**SLC4A1 (Anion exchange protein), Cavia porcellus [H0VZP5]**

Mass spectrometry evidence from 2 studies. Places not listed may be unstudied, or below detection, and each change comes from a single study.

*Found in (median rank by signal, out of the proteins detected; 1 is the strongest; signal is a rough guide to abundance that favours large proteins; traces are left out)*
cochlea | #180 of 1300 (1 study)
choroid | #1000 of 6700 (1 study)
sclera | #1100 of 6100 (1 study)
retina | #4600 of 6600 (1 study)